Homo sapiens Trans-acting T-cell-specific transcription factor GATA-3 (GATA3)

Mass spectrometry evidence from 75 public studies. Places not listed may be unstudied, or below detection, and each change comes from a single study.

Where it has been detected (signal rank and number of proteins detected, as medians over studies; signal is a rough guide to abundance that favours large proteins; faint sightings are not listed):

MCF7-TR cells; no. 560 of 1300 (1 study)
MCF-7 cells; no. 1800 of 5900 (23 studies, middle half 1500 to 2800)
Huh7 cells (Homo sapiens with Dengue virus); no. 1000 of 1800 (1 study)
Huh7 cells (Homo sapiens with Zika virus); no. 1200 of 1800 (1 study)
Huh7 cells (Homo sapiens with Poliovirus); no. 1200 of 1800 (1 study)
breast tumor; no. 2000 of 4700 (2 studies, 1900 to 2000)
BeWo b30 cells; no. 1900 of 4000 (1 study)
T47D cells; no. 2600 of 6400 (2 studies, 1700 to 3600)
SH-SY5Y cells; no. 3200 of 7300 (10 studies, middle half 2400 to 4300)
hESC-derived organoids; no. 3400 of 7200 (1 study)
NB1 cells; no. 3700 of 8300 (2 studies)
BE(2)-C cells; no. 3500 of 7400 (1 study)
MFM223 and MDA-MB-231 cells; no. 3400 of 6900 (1 study)
SK-N-BE(2) cells; no. 3400 of 6600 (2 studies, 2300 to 4500)
LS180 cells; no. 4600 of 11000 (1 study)
MCF7 and T47D cells; no. 3800 of 7400 (1 study)
SK-N-BE(2) cells (Homo sapiens with Human alphaherpesvirus 3); no. 3400 of 5600 (1 study)
CD4+ T cells; no. 4100 of 7700 (2 studies, 4000 to 4200)
BT-20 cells; no. 4300 of 8100 (1 study)
mammary xenograft tumor (Homo sapiens with Mus musculus); no. 4300 of 8100 (1 study)
KCNR cells; no. 4700 of 8700 (1 study)
T cells; no. 3800 of 5400 (1 study)
urothelial cells (Homo sapiens with BK polyomavirus); no. 4500 of 7500 (1 study)
Mast97 cells; no. 4800 of 8700 (1 study)
Jurkat cells; no. 4500 of 7500 (5 studies, 3700 to 5000)
MAST109 cells; no. 5000 of 8700 (1 study)
iPSC-derived cardiomyocytes; no. 5800 of 11000 (1 study)
urothelial cells; no. 4900 of 7500 (1 study)
renal proximal tubular epithelial cells (Homo sapiens with BK polyomavirus); no. 5100 of 7500 (1 study)
embryoid bodies; no. 5900 of 8900 (1 study)

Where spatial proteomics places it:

nucleus; NCI-H2009 cells

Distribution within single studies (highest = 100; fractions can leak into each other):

urinary tract cancer cells 100, breast cancer cell lines 44, prostate cancer cell lines 7
MCF7 cells 100, LCC2 cells 48, HCC70 cells 29, HCC1187 cells 24, down to BT-549 cells 15
MCF7 cells 100, T47D cells 66, HCC1419 cells 41, BT-20 cells 22, down to MDA-MB-157 cells 14
MDA-MB-453 cells 100, SUM185PE cells 55, HCC1937 cells 30, MDA-MB-468 cells 23, down to HCC1599 cells 17
MOLT-14 cells 100, ALL-SIL cells 81, KARPAS-45 cells 78, MOLT-17 cells 76, down to COG-LL-394h cells 6
MCF7 cells 100, Jurkat cells 7

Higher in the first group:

human A431 epidermoid carcinoma cells; gefitinib (48 h) vs untreated, both with control siRNA: 1.3x (n=3)
embryoid bodies differentiated from human HS980 embryonic stem cells vs human HS980 embryonic stem cells; embryoid body differentiation vs undifferentiated stem cells: 1.9x (n=3)
human HEK293T cells; chronic heat stress 39 °C for 1 day vs 37 °C, wild type: 1.7x (n=3)
human induced pluripotent stem cells differentiated into keratinocytes in culture; day 17 of differentiation vs day 0: quantified only in Day 17 (n=5)
human Ff-I01 iPSCs differentiated into hepatocyte-like cells in 2D culture; day 7 of differentiation vs day 0 iPSCs: 8.2x (n=3)
human Ff-I01 iPSCs differentiated into hepatocyte-like cells in 2D culture; day 9 of differentiation vs day 0 iPSCs: 6.3x (n=3)
human Ff-I01 iPSCs differentiated into hepatocyte-like cells in 2D culture; day 11 of differentiation vs day 0 iPSCs: 1.7x (n=3)
human Jurkat T cells; activation for 6 h vs unstimulated: 2.3x (n=3)
human Jurkat T cells; activation for 18 h vs unstimulated: 2.6x (n=3)
human MCF-7 breast cancer cells FACS-sorted from 3D spheroids; co-culture with neural progenitor cells vs spheroids alone: 1.7x (n=4)

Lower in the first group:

human cultured cell line; 17-AAG vs DMSO, in wild-type cells: 1.7x (n=3)
laser-microdissected inner epidermis (excluding stratum corneum) of human skin biopsies; lesional vs non-lesional skin of psoriasis patients: 1.9x (n=8)
laser-microdissected inner epidermis (excluding stratum corneum) of human skin biopsies; lesional psoriasis skin vs healthy control skin: 2x (n=8)
human induced pluripotent stem cells differentiated into keratinocytes in culture; passage 0 vs day 17 of differentiation: 3.7x (n=5)
IL-2 expanded human MAIT cells isolated from blood and cultured; stimulation (anti-CD3/CD28, IL-12, IL-18, 18 h) vs IL-2 only: 4.1x (n=4)
human MCF-7 breast cancer cells; FGF2 (24 h) vs control: 2x (n=3)
human MCF-7 breast cancer cells; FGF4 (24 h) vs control: 1.9x (n=3)
human MCF7 breast cancer cells; STARD7 shRNA knockdown vs control shRNA: 4x (n=3)
human MCF7 breast cancer cells; tamoxifen-resistant (TAMR) vs parental, both serum-starved and unstimulated: 2.4x (n=3)
human SH-SY5Y neuroblastoma cells; differentiated vs undifferentiated, wild type: 1.7x (n=3)
human SH-SY5Y neuroblastoma cells; FT671 vs DMSO, undifferentiated: 1.6x (n=3)
human SH-SY5Y neuroblastoma cells; retinoic acid in 10% FBS for 6 days vs undifferentiated: 3.5x (n=3)
human SH-SY5Y neuroblastoma cells; retinoic acid then retinoic acid plus TPA in 10% FBS for 6 days vs undifferentiated: 2.4x (n=3)
human SH-SY5Y neuroblastoma cells; retinoic acid in 3% FBS for 6 days vs undifferentiated: 4.6x (n=3)
human SH-SY5Y neuroblastoma cells; retinoic acid then retinoic acid plus TPA in 3% FBS for 6 days vs undifferentiated: 3.2x (n=3)
human SK-N-BE2 neuroblastoma cells; VZV infection (48 h) vs uninfected: 2.3x (n=12)

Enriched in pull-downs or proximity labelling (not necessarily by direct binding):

BirA fusion streptavidin pull-downs from human CTV-1 cells; PU.1-BirA vs NLS-BirA: 4.8x (n=3)
BirA fusion streptavidin pull-downs from human CTV-1 cells; PU.1 ΔQ-BirA vs NLS-BirA: 4.2x (n=3)
ChIP pull-downs of crosslinked chromatin from human Jurkat cells; MYB ChIP vs IgG ChIP, both dTAG-treated: quantified only in dTAG MYB (n=4)
BAR pull-downs from human MCF7 cells; ERα BAR vs no-primary-antibody control: 8.7x (n=3)
RIME pull-downs from human MCF-7 cells; TRIM24 pull-down vs IgG: 3.2x (n=4)
RIME pull-downs from human MCF-7 cells; ERα pull-down vs IgG, both DMSO-treated: 4.2x (n=4)
RIME pull-downs from human MCF-7 cells; ERα pull-down vs IgG, both dTRIM24-treated: 4.7x (n=4)
RIME pull-downs from human MCF7 cells; anti-ER pull-down vs rabbit IgG, both DMSO-treated: 13x (n=4)
RIME pull-downs from human MCF7 cells; anti-ER pull-down vs rabbit IgG, both Nutlin-treated: 12x (n=4)
anti-HA pull-downs from human SK-N-BE2 neuroblastoma cells expressing HA-tagged proteins; HA-NPHP4 wild-type pull-down vs HA-GFP alone: 3.1x (n=4)
anti-HA pull-downs from human SK-N-BE2 neuroblastoma cells expressing HA-tagged proteins; HA-NPHP4 S862N pull-down vs HA-GFP alone: 3.2x (n=4)

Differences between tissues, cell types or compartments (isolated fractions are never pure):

Homo sapiens CD4+ T cells; nucleus vs cytosol, resting cells: 14x higher (n=3)
Homo sapiens HEK293F cells; nuclear fraction vs cytoplasmic fraction: quantified only in nucleus input (n=4)

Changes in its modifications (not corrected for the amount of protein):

S110 phosphorylation (P23771): human BT-474 cells; 10% serum (10 min) vs untreated: 3.3x higher (n=4)
S115 phosphorylation (P23771): human BT-474 cells; 10% serum (10 min) vs untreated: 3x higher (n=4)
S115 phosphorylation (P23771): human HaCaT cells; 10% serum (10 min) vs untreated: 3.5x higher (n=4)
S115 phosphorylation (P23771): human MCF-7 breast cancer cells; FGF4 (1 h) vs untreated: 9.5x higher (n=3)
S115 phosphorylation (P23771): human MCF7 breast cancer cells; EGF 5 nM (10 min) vs unstimulated in LTED cells: 9.9x higher (n=3)
S115 phosphorylation (P23771): human MCF7 breast cancer cells; EGF 5 nM (10 min) vs unstimulated in TAMR cells: 9.1x higher (n=3)
S115 phosphorylation (P23771): human ML-1 cells; 10% serum (10 min) vs untreated: 14x higher (n=4)
S115 phosphorylation (P23771): human SH-SY5Y neuroblastoma cells stably expressing TrkA; NGF for 10 min vs unstimulated: 3.4x higher (n=3)
S115 phosphorylation (P23771): human SH-SY5Y neuroblastoma cells stably expressing TrkA; trametinib plus gefitinib pretreatment vs no inhibitor, both stimulated with NGF for 45 min: 4.8x lower (n=3)
S115 phosphorylation (P23771): human SH-SY5Y neuroblastoma cells stably expressing TrkB; BDNF for 10 min vs unstimulated: 3.9x higher (n=3)
S115 phosphorylation (P23771): human SH-SY5Y neuroblastoma cells stably expressing TrkB; BDNF for 45 min vs unstimulated: 2.7x higher (n=3); this study has 2 more such comparisons
S162 phosphorylation (P23771): human Jurkat T cells; activation for 18 h vs unstimulated: 2.7x higher (n=3)
S390 phosphorylation (P23771): human HaCaT cells; 10% serum (10 min) vs untreated: 4.9x higher (n=4)